Title: Plasmodium falciparum PF3D7_1302800, 40S ribosomal protein S7

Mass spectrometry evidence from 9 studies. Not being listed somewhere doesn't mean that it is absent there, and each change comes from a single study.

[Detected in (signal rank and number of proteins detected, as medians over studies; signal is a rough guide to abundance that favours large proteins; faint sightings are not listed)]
- gametocytes | no. 140 of 4300 (1 study)
- asexual blood stage (Plasmodium falciparum with Homo sapiens) | no. 160 of 5900 (1 study)
- cultured cells | no. 140 of 3500 (3 studies, 110 to 240)
- cultured cells (Plasmodium falciparum with Homo sapiens) | no. 140 of 2500 (1 study)
- stage V gametocytes | no. 310 of 2300 (1 study)

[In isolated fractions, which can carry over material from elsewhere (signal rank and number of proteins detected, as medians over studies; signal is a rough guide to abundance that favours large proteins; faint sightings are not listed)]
- gametocytes, 45-60% sucrose fraction | no. 210 of 1700 (1 study)
- gametocytes, 35-45% sucrose fraction | no. 220 of 1700 (1 study)
- gametocytes, 25-35% sucrose fraction | no. 340 of 1600 (1 study)

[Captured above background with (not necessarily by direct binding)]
- probe pull-downs from saponin-freed Plasmodium falciparum 3D7 blood-stage parasites; probe 1591 pull-down vs DMSO control: 3.6× (n=3)
- anti-FLAG pull-downs from stage V gametocytes of Plasmodium falciparum NF54/iGP2; Pfs230-FLAG pull-down vs wild-type (untagged) pull-down: 3× (n=3)